Plasmodium falciparum PF3D7_1411300, DnaJ protein, putative

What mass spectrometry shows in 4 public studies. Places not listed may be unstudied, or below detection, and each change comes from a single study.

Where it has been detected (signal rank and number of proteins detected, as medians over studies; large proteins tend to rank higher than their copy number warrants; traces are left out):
* cultured cells  #2500 of 3900 (2 studies, 2400 to 2600)
* gametocytes  #3100 of 4700 (1 study)

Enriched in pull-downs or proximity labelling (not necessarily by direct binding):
* streptavidin pull-downs from asynchronous blood-stage Plasmodium falciparum parasites with endogenously tagged AP1 mu subunit and C-terminally fused miniTurbo; rapalog vs no rapalog (C-terminal miniTurbo): 3.9-fold (n=2)
* streptavidin pull-downs from asynchronous blood-stage Plasmodium falciparum parasites with endogenously tagged AP1 mu subunit and N-terminally fused miniTurbo; rapalog vs no rapalog (N-terminal miniTurbo): 9.8-fold (n=2)
* streptavidin pull-downs from asynchronous blood-stage Plasmodium falciparum parasites with endogenously tagged AP4 mu subunit and N-terminally fused miniTurbo; rapalog vs no rapalog (N-terminal miniTurbo): 2.5-fold (n=2)
* streptavidin pull-downs from Plasmodium falciparum PfPhIL1-BirA-GFP blood-stage parasites vs streptavidin pull-downs from Plasmodium falciparum 3D7 blood-stage parasites; PhIL1-BirA-GFP with biotin vs wild-type 3D7 with biotin: 4.5-fold (n=2)